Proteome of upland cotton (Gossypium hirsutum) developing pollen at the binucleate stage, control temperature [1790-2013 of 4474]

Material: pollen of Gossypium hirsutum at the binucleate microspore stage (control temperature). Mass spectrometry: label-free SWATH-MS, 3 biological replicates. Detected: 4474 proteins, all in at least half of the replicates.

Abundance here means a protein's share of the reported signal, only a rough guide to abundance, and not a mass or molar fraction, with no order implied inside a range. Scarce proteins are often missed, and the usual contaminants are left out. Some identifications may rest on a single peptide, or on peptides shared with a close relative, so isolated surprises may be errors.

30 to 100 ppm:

| gene or accession | protein id | protein name |
| --- | --- | --- |
| A0A1U8HVP5 | A0A1U8HVP5 |  |
| A0A1U8IAI8 | A0A1U8IAI8 |  |
| A0A1U8IF92 | A0A1U8IF92 |  |
| A0A1U8ITB1 | A0A1U8ITB1 |  |
| A0A1U8IYT9 | A0A1U8IYT9 |  |
| A0A1U8JAP2 | A0A1U8JAP2 |  |
| A0A1U8JTA9 | A0A1U8JTA9 |  |
| A0A1U8JTB0 | A0A1U8JTB0 |  |
| A0A1U8KD24 | A0A1U8KD24 |  |
| A0A1U8L3R4 | A0A1U8L3R4 |  |
| A0A1U8M832 | A0A1U8M832 |  |
| A0A1U8M8M0 | A0A1U8M8M0 |  |
| A0A1U8MWH9 | A0A1U8MWH9 |  |
| A0A1U8MZC1 | A0A1U8MZC1 |  |
| A0A1U8N499 | A0A1U8N499 |  |
| A0A1U8NKG7 | A0A1U8NKG7 |  |
| A0A1U8NKP2 | A0A1U8NKP2 |  |
| A0A1U8NLG7 | A0A1U8NLG7 |  |
| A0A1U8NP17 | A0A1U8NP17 |  |
| A0A1U8NRE0 | A0A1U8NRE0 |  |
| A0A1U8NVT6 | A0A1U8NVT6 |  |
| A0A1U8P8J5 | A0A1U8P8J5 |  |
| CCR4 | E3NZI6 | cinnamoyl-CoA reductase |
| COMT1 | E4W5X8 | Caffeic acid O-methyltransferase 1 |
| I1T4R1 | I1T4R1 | Sucrose synthase |
| LOC107886428 | A0A1U8HIG6 | Nuclear transport factor 2B isoform X1 |
| LOC107888492 | A0A1U8HVY6 | NADPH-dependent aldehyde reductase-like protein, chloroplastic |
| LOC107888550 | A0A1U8HQ71 | Alpha-1,4 glucan phosphorylase |
| LOC107889086 | A0A1U8HY54 | Protein argonaute 5 |
| LOC107889104 | A0A1U8HSB5 | Phosphotransferase |
| LOC107890563 | A0A1U8I495 | Cytochrome b5 |
| LOC107890682 | A0A1U8HXH0 | Plant UBX domain-containing protein 8 |
| LOC107891002 | A0A1U8I5U3 | glutathione transferase |
| LOC107891224 | A0A1U8HZL0 | Eukaryotic translation initiation factor 3 subunit C |
| LOC107891399 | A0A1U8I7G3 | Dicarboxylate transporter 1, chloroplastic |
| LOC107891454 | A0A1U8I0I1 | Cysteine proteinase inhibitor |
| LOC107891559 | A0A1U8I6P0 | ERBB-3 BINDING PROTEIN 1 |
| LOC107891560 | A0A1U8I814 | Ran-binding protein 1 homolog b |
| LOC107892133 | A0A1U8I309 | glucuronokinase |
| LOC107892382 | A0A1U8I3Y7 | Biotin carboxyl carrier protein of acetyl-CoA carboxylase |
| LOC107892479 | A0A1U8I9X6 | Uncharacterized protein isoform X2 |
| LOC107892744 | A0A1U8I513 | Serine/threonine protein phosphatase 2A regulatory subunit B''beta |
| LOC107893375 | G1JRK7 | Sucrose synthase |
| LOC107893437 | A0A1U8I6Q5 | Leucine aminopeptidase 1 |
| LOC107893611 | A0A1U8I7H6 | Cinnamoyl-CoA reductase 1 isoform X2 |
| LOC107893744 | A0A1U8IDB5 | Plant/F25P12-18 protein |
| LOC107894156 | A0A1U8I9H6 | Universal stress protein PHOS34 |
| LOC107894171 | A0A1U8I9T4 | Costars family protein |
| LOC107894797 | A0A1U8IBM5 | Probable aldo-keto reductase 1 |
| LOC107894822 | A0A1U8IBN7 | LOW QUALITY PROTEIN: probable aldo-keto reductase 1 |
| LOC107895001 | A0A1U8IIE5 | Translation initiation factor eIF2B subunit epsilon |
| LOC107895269 | A0A1U8II44 | Proton pump-interactor 1 |
| LOC107896233 | A0A1U8KU98 | Ras-related protein RABD2a-like |
| LOC107896765 | A0A1U8IHH1 | T-complex protein 1 subunit alpha |
| LOC107897202 | A0A1U8IIX3 | Pyridoxal 5'-phosphate synthase-like subunit PDX1.2 |
| LOC107897244 | A0A1U8IQG5 | Heat shock 70 kDa protein 14 |
| LOC107897327 | A0A1U8IJA6 | Exocyst complex component SEC6 |
| LOC107897691 | A0A1U8IQK2 | RAN GTPase-activating protein 2 |
| LOC107897851 | A0A1U8IR74 | Methionine aminopeptidase 2 |
| LOC107899069 | A0A1U8IW77 | Eukaryotic translation initiation factor 3 subunit A |
| LOC107899156 | A0A1U8IQD2 | GDP-mannose 3,5-epimerase 1 |
| LOC107899369 | A0A1U8IVX9 | Transmembrane 9 superfamily member |
| LOC107899632 | A0A1U8IS16 | Glutathione S-transferase |
| LOC107900472 | D2D325 | Heat shock protein 70 |
| LOC107901113 | A0A1U8J2P0 | Beta-galactosidase |
| LOC107901637 | A0A1U8J4R6 | Probable sarcosine oxidase |
| LOC107903351 | A0A1U8J3D0 | Glutamyl-tRNA(Gln) amidotransferase subunit A, chloroplastic/mitochondrial |
| LOC107904173 | A0A1U8J6I5 | Dirigent protein |
| LOC107904186 | A0A1U8JCJ8 | NifU-like protein 4, mitochondrial |
| LOC107904686 | A0A1U8JEC7 | ERAD-associated E3 ubiquitin-protein ligase component HRD3A |
| LOC107905259 | A0A1U8JAM5 | P-type Ca(2+) transporter |
| LOC107905795 | A0A1U8JCJ9 | PHD finger protein ALFIN-LIKE |
| LOC107906174 | A0A1U8JE22 | E3 UFM1-protein ligase 1 homolog isoform X1 |
| LOC107906317 | A0A1U8JEQ5 | Transmembrane 9 superfamily member |
| LOC107906470 | A0A1U8JJU9 | ADP,ATP carrier protein |
| LOC107906595 | A0A1U8JFM9 | Neutral ceramidase |
| LOC107908197 | A0A1U8JRJ2 | GDSL esterase/lipase At5g22810 |
| LOC107908581 | A0A1U8JLZ3 | serine--tRNA ligase |
| LOC107908776 | A0A1U8JMM2 | glucan endo-1,3-beta-D-glucosidase |
| LOC107908940 | A0A1U8JN95 | GTP cyclohydrolase II |
| LOC107909482 | A0A1U8JW47 | Aspartyl protease family protein 1 |
| LOC107910310 | A0A1U8JXX9 | 3-oxo-Delta(4,5)-steroid 5-beta-reductase |
| LOC107910621 | A0A1U8K0D7 | Biotin carboxylase |
| LOC107911329 | A0A1U8JWM1 | Late embryogenesis abundant protein 2 |
| LOC107911639 | A0A1U8JXK2 | DUF4057 domain-containing protein |
| LOC107912082 | A0A1U8JZA2 | SNF1-related protein kinase regulatory subunit gamma-1-like |
| LOC107912664 | A0A1U8K1S9 | 3-hydroxyisobutyryl-CoA hydrolase |
| LOC107913202 | A0A1U8K985 | Phosphoglycerate mutase-like protein 4 isoform X4 |
| LOC107913584 | A0A1U8K5B3 | Probable polygalacturonase |
| LOC107913935 | A0A1U8KAV5 | Coatomer subunit beta' |
| LOC107914246 | A0A1U8KD45 | Cyclic phosphodiesterase-like |
| LOC107914359 | A0A1U8KCQ7 | Protein CURVATURE THYLAKOID 1D, chloroplastic |
| LOC107914429 | A0A1U8K8L4 | Ras-related protein RABC1-like |
| LOC107915277 | A0A1U8KBS5 | RNA helicase |
| LOC107916347 | A0A1U8KEX3 | 60S ribosomal protein L28-1 |
| LOC107916439 | A0A1U8KFM8 | Uncharacterized protein isoform X2 |
| LOC107917754 | A0A1U8KNG0 | Carbamoyl phosphate synthase arginine-specific large chain, chloroplastic |
| LOC107917823 | A0A1U8KJL6 | BAHD acyltransferase DCR isoform X1 |
| LOC107917857 | A0A1U8KPR9 | Septum site-determining protein minD homolog, chloroplastic |
| LOC107917919 | A0A1U8KQ41 | protein disulfide-isomerase |
| LOC107918475 | A0A1U8KS52 | LOW QUALITY PROTEIN: SNF1-related protein kinase regulatory subunit gamma-1-like |
| LOC107918628 | A0A1U8KMP5 | Cytochrome P450 704B1 |
| LOC107918987 | A0A1U8KTH9 | SNAP25 homologous protein SNAP30 |
| LOC107919019 | A0A1U8KNS4 | 3-deoxy-8-phosphooctulonate synthase |
| LOC107919627 | A0A1U8KQ26 | Binding partner of ACD11 1 |
| LOC107919807 | A0A1U8KUI0 | RRM domain-containing protein |
| LOC107920152 | A0A1U8KRV9 | TOM1-like protein 1 |
| LOC107920188 | A0A1U8KW08 | Transmembrane emp24 domain-containing protein p24delta9 |
| LOC107920334 | A0A1U8KWN0 | Vacuolar protein sorting-associated protein 53 A-like |
| LOC107920371 | A0A1U8KWT6 | Protein SPIRAL1-like 1 |
| LOC107921018 | A0A1U8KZ62 | Mitochondrial import inner membrane translocase subunit TIM50 |
| LOC107922074 | A0A1U8L219 | Glucose-6-phosphate isomerase |
| LOC107922156 | A0A1U8KYN3 | TBCC domain-containing protein 1 |
| LOC107922227 | A0A1U8L2P9 | Aminoacylase-1 |
| LOC107922371 | A0A1U8L3F8 | ADP-ribosylation factor |
| LOC107922546 | A0A1U8L427 | MFP1 attachment factor 1 |
| LOC107922638 | A0A1U8L0Q2 | 14-3-3-like protein |
| LOC107923127 | A0A1U8L625 | Probable calcium-binding protein CML27 |
| LOC107923812 | A0A1U8L8G6 | Myosin-11 isoform X1 |
| LOC107923906 | A0A1U8L4M4 | tripeptidyl-peptidase II |
| LOC107924002 | A0A1U8L9A6 | AAA+ ATPase domain-containing protein |
| LOC107924061 | A0A1U8L9J7 | Cathepsin B-like protease 3 isoform X2 |
| LOC107924906 | A0A1U8L8P0 | NAD(P)H dehydrogenase (quinone) |
| LOC107925128 | A0A1U8LCT3 | Berberine bridge enzyme-like 21 |
| LOC107925548 | A0A1U8LF15 | 60S acidic ribosomal protein P2A |
| LOC107925627 | A0A1U8LF85 | EF-hand domain-containing protein |
| LOC107925917 | A0A1U8LFK5 | Probable eukaryotic translation initiation factor 5-1 |
| LOC107926230 | A0A1U8LGJ8 | Villin-4 |
| LOC107926830 | A0A1U8LJ94 | ribose-5-phosphate isomerase |
| LOC107927148 | A0A1U8LG92 | Malonyl CoA-acyl carrier protein transacylase |
| LOC107927987 | A0A1U8LJC7 | Probable carboxylesterase 12 |
| LOC107928000 | A0A1U8LME9 | Glycine-rich RNA-binding protein GRP2A |
| LOC107928143 | A0A1U8LMX5 | Peptidyl-prolyl cis-trans isomerase |
| LOC107928970 | A0A1U8LMM0 | glutamate--tRNA ligase |
| LOC107928988 | A0A1U8LMK2 | Cyanate hydratase |
| LOC107929143 | A0A1U8LS05 | Pre-mRNA-processing factor 19 |
| LOC107929148 | A0A1U8LS09 | Protein RNA-directed DNA methylation 3-like |
| LOC107929330 | A0A1U8LSL8 | Vesicle-associated protein 2-1 isoform X3 |
| LOC107930109 | A0A1U8LRG5 | Cyclin-dependent kinase C-2 |
| LOC107930239 | A0A1U8LV65 | START domain-containing protein |
| LOC107930954 | A0A1U8LUL1 | Probable calcium-binding protein CML27 |
| LOC107931242 | A0A1U8LYT9 | FAD synthase |
| LOC107932267 | A0A1U8M2E6 | Saposin B-type domain-containing protein |
| LOC107932523 | A0A1U8M309 | Uncharacterized protein At2g27730, mitochondrial |
| LOC107932892 | A0A1U8M118 | Probable aspartyl aminopeptidase |
| LOC107933011 | A0A1U8M514 | 3-hydroxyisobutyryl-CoA hydrolase |
| LOC107933820 | A0A1U8M7T0 | ADP-glucose phosphorylase |
| LOC107934016 | A0A1U8M4U8 | Glyoxylate/succinic semialdehyde reductase 1 |
| LOC107934105 | A0A1U8M8U0 | 40S ribosomal protein S16-like |
| LOC107934308 | A0A1U8M5Z2 | Phosphomannomutase |
| LOC107934324 | A0A1U8M5W7 | mitochondrial processing peptidase |
| LOC107934553 | A0A1U8MAB5 | Ras-related protein RABF1 |
| LOC107934847 | A0A1U8M7R1 | RNA helicase |
| LOC107935332 | A0A1U8M978 | Delta-1-pyrroline-5-carboxylate synthase |
| LOC107936134 | A0A1U8MFF8 | Importin subunit alpha |
| LOC107936241 | A0A1U8MFT2 | Malate dehydrogenase |
| LOC107936912 | A0A1U8MHV7 | Polygalacturonase isoform X1 |
| LOC107937026 | A0A1U8MF81 | Small ribosomal subunit protein bS18c |
| LOC107938235 | A0A1U8MMR9 | L-ascorbate oxidase homolog |
| LOC107938878 | A0A1U8MPT0 | serine--tRNA ligase |
| LOC107939466 | A0A1U8MNA5 | Nuclear cap-binding protein subunit 1 |
| LOC107939691 | A0A1U8MSM6 | Macrophage migration inhibitory factor homolog |
| LOC107939963 | A0A1U8MPV5 | Mitochondrial import inner membrane translocase subunit TIM44-2 |
| LOC107941271 | A0A1U8MU14 | SNU114 homolog |
| LOC107941618 | A0A1U8MV03 | Acireductone dioxygenase |
| LOC107941834 | A0A1U8MZF2 | NEDD8-activating enzyme E1 catalytic subunit |
| LOC107941931 | A0A1U8MZP0 | Beta-glucosidase BoGH3B isoform X1 |
| LOC107942434 | A0A1U8MXM8 | Glucose-1-phosphate adenylyltransferase |
| LOC107942481 | A0A1U8MXS2 | Eukaryotic translation initiation factor |
| LOC107943185 | A0A1U8N035 | Serine/threonine-protein phosphatase 2A 65 kDa regulatory subunit A beta isoform |
| LOC107943321 | A0A1U8N0H2 | Universal stress protein Sll1388 |
| LOC107943456 | A0A1U8N0W7 | LOW QUALITY PROTEIN: chloroplast envelope quinone oxidoreductase homolog |
| LOC107943908 | A0A1U8N285 | 60S ribosomal protein L13a-4 |
| LOC107944317 | A0A1U8N6Z5 | Nuclear transcription factor Y subunit C-1 |
| LOC107944433 | A0A1U8N3T4 | Protein SGT1 homolog |
| LOC107945199 | A0A1U8N9K1 | Ras-related protein RABD1 |
| LOC107945287 | A0A1U8NAB2 | allantoate deiminase |
| LOC107945666 | A0A1U8NBM5 | Xaa-Pro aminopeptidase |
| LOC107946517 | A0A1U8NEZ9 | Glycine-rich RNA-binding protein RZ1A |
| LOC107946640 | A0A1U8NFE0 | Pectinesterase |
| LOC107946699 | A0A1U8NF77 | (S)-ureidoglycine aminohydrolase isoform X1 |
| LOC107946977 | A0A1U8ND91 | Probable ATP synthase 24 kDa subunit, mitochondrial |
| LOC107947000 | A0A1U8NG94 | Plant UBX domain-containing protein 8 |
| LOC107947792 | A0A1U8NFL0 | 40S ribosomal protein S10-1 |
| LOC107948065 | A0A1U8NG89 | Cytochrome P450 97B2, chloroplastic |
| LOC107948528 | A0A1U8NIA6 | Translocon-associated protein subunit beta |
| LOC107948756 | A0A1U8NIJ0 | ARM repeat superfamily protein |
| LOC107949052 | A0A1U8NJR1 | Succinate dehydrogenase subunit 6, mitochondrial |
| LOC107949098 | A0A1U8NMY5 | Chaperone protein dnaJ 10 isoform X1 |
| LOC107949230 | A0A1U8NKT7 | Thioredoxin X, chloroplastic |
| LOC107950155 | Q0VH88 | 3-ketoacyl-CoA reductase 1 |
| LOC107950582 | A0A1U8NSK7 | Pre-mRNA-splicing factor ISY1 homolog |
| LOC107951043 | A0A1U8NRF7 | alpha-1,2-Mannosidase |
| LOC107951587 | A0A1U8NT64 | Small ribosomal subunit protein bS1c |
| LOC107951869 | A0A1U8NX20 | Serine-threonine kinase receptor-associated protein |
| LOC107953320 | A0A1U8NYP8 | Guanine nucleotide-binding protein subunit beta-like protein |
| LOC107953524 | A0A1U8NZN8 | Zinc finger CCCH domain-containing protein 14 |
| LOC107953595 | A0A1U8P2J8 | Calnexin homolog |
| LOC107953648 | A0A1U8NZW5 | Uncharacterized protein LOC107913167 |
| LOC107953728 | A0A1U8P068 | Glutathione peroxidase |
| LOC107953877 | A0A1U8P0R4 | NADH dehydrogenase [ubiquinone] iron-sulfur protein 7, mitochondrial |
| LOC107953907 | A0A1U8P3Q8 | Myosin-11 |
| LOC107953925 | A0A1U8P3E3 | ATP-dependent Clp protease proteolytic subunit |
| LOC107953938 | A0A1U8P3T9 | N6-adenosine-methyltransferase non-catalytic subunit MTB |
| LOC107953969 | A0A1U8P119 | Glutathione S-transferase DHAR3, chloroplastic |
| LOC107954270 | A0A1U8P4L4 | Uncharacterized protein |
| LOC107954335 | A0A1U8P564 | dihydropyrimidinase |
| LOC107955098 | A0A1U8P5A9 | Pectinesterase |
| LOC107955544 | A0A1U8P6T0 | Mitochondrial outer membrane protein porin of 34 kDa |
| LOC107957957 | C8YQV2 | Dihydroflavonol 4-reductase |
| LOC107958851 | A0A1U8PIW3 | Omega-amidase, chloroplastic |
| LOC107958883 | A0A1U8PGC5 | Uncharacterized protein isoform X1 |
| LOC107959265 | A0A1U8PKM5 | Beta-galactosidase |
| LOC107959401 | A0A1U8PIC1 | Basic leucine zipper and W2 domain-containing protein 2 |
| LOC107960024 | A0A1U8PKJ9 | UDP-glucose iridoid glucosyltransferase |
| LOC107960247 | A0A1U8PLH7 | Eukaryotic translation initiation factor 4E-1 |
| LOC107960269 | A0A1U8PLK6 | Hydrolase C777.06c |
| LOC107960303 | A0A1U8PLQ0 | Acetyltransferase component of pyruvate dehydrogenase complex |
| LOC107961561 | A0A1U8PSA4 | 60S ribosomal protein L5 isoform X2 |
| LOC107962663 | A0A1U8PU09 | Tubulin-specific chaperone A |
| LOC121202806 | A0A1U8JB18 | 14-3-3-like protein D isoform X1 |
| LOC121209837 | A0A1U8NEE1 | E2 ubiquitin-conjugating enzyme |
| rpl28 | B9MST4 | Putative ribosomal protein L28 |
| vacInv2 | D5FW81 | beta-fructofuranosidase |